**Rassf8, Ras association domain-containing protein 8 in Mus musculus [Q8CJ96]**

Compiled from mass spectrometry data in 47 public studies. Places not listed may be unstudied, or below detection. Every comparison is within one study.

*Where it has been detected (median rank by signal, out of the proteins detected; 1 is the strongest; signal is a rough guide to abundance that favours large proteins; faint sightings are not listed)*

  blood serum; no. 140 of 550 (2 studies, 110 to 170)
  glomeruli; no. 2400 of 9700 (1 study)
  podocytes; no. 2000 of 3500 (1 study)
  glomerulus; no. 2700 of 6100 (3 studies, 2100 to 2900)
  heart; no. 2600 of 5400 (2 studies, 2400 to 2800)
  kidney; no. 2900 of 5900 (5 studies, 2000 to 3600)
  brain endothelial cells; no. 2800 of 5500 (1 study)
  epididymal white adipose tissue; no. 3200 of 6700 (2 studies, 1800 to 4500)
  kidney glomerulus; no. 3800 of 8800 (1 study)
  adipose tissue; no. 3500 of 6500 (1 study)
  visceral adipose tissue; no. 4000 of 8700 (1 study)
  lung; no. 3500 of 6600 (7 studies, 2800 to 6400)
  subcutaneous adipose tissue; no. 4300 of 8700 (1 study)
  NIH-3T3 cells; no. 3800 of 6800 (1 study)
  kidney tubules; no. 3700 of 6600 (1 study)
  lung adenocarcinoma cells; no. 3600 of 5500 (1 study)
  skin fibroblasts; no. 3600 of 5400 (1 study)
  liver; no. 4100 of 6500 (8 studies, middle half 2700 to 4600)
  ML-1 cells; no. 4300 of 7000 (1 study)
  striatum; no. 4800 of 8800 (1 study)
  lung fibroblasts; no. 4700 of 7100 (1 study)
  somites; no. 5200 of 7500 (1 study)
  hepatoma cells; no. 6000 of 8600 (1 study)

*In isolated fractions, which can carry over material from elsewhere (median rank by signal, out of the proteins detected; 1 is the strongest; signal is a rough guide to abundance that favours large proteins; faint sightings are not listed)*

  brain microvessels, microvascular fragments; no. 2300 of 9100 (1 study)

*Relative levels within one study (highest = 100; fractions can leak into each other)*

  kidney 100, liver 97, brain 40

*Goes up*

  Compound 27 Elovl1 inhibitor (5 days) vs vehicle, in cytoplasmic fraction of bone marrow cells from INR leukemic mice co-cultured with bone marrow endothelial cells: 1.9x (n=3)
  6-AN/Cys@ZIF-8 (24 h) vs untreated, in mouse Hepa1-6 hepatoma cells: 1.5x (n=4)
  Psmb7 knockout vs ROSA control knockout, both stimulated with LPS, in RAW264.7-Dox-Cas9 mouse macrophage cells with Cas9 induced by doxycycline: 1.6x (n=3)

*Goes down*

  day 3 vs day 0 of reprogramming, wild-type, in mouse embryonic fibroblasts and early iPSC colonies during reprogramming with Yamanaka factors: 1.6x (n=3)

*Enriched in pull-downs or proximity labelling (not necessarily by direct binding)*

  microcystin-LR beads vs empty beads, double knockout cells, in microcystin-LR bead pull-downs from mouse embryonic fibroblasts: 6.8x (n=3)
  PSD95 intrabody-TurboID vs control TurboID, wild-type mice, 1 month, in biotinylated proteins captured from hippocampal CA1 pyramidal neurons of mice: quantified only in WT 1m PSD95 (n=4)
  PSD95 intrabody-TurboID vs control TurboID, AppNL-G-F mice, 6 months, in biotinylated proteins captured from hippocampal CA1 pyramidal neurons of mice: quantified only in APP 6m PSD95 (n=4)
  PSD95 intrabody-TurboID vs control TurboID, in biotinylated proteins captured from hippocampal CA1 pyramidal neurons of mice: quantified only in PSD95-TurboID (n=4)
  Homer1 intrabody-TurboID vs control TurboID, in biotinylated proteins captured from hippocampal CA1 pyramidal neurons of mice: quantified only in Homer1-TurboID (n=4)
  PROX1 pull-down vs IgG control, with benzonase, in benzonase-treated chromatin immunoprecipitates from formaldehyde-crosslinked liver of C57BL/6N mice: quantified only in PROX1 (n=4)
  3XFLAG-YAP pull-down vs 3XFLAG-Ruby pull-down, in anti-FLAG pull-downs from conditionally immortalized mouse podocytes (hsMPs) expressing 3XFLAG-tagged protein: quantified only in YAP bait (n=5)

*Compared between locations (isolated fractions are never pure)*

  kidney vs brain, in Mus musculus: 2.4x higher (n=2)
  liver vs brain, in Mus musculus: 2.4x higher (n=2)
  lung vs liver, ZT10, in Mus musculus nuclear extract: 3.2x higher (n=3)

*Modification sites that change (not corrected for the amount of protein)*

  Y418 phosphotyrosine (Q8CJ96): Fgfr2 lacking exon 18 vs full-length Fgfr2, in mouse NMuMG mammary epithelial cells stably expressing the indicated construct: 2.6x higher (n=3)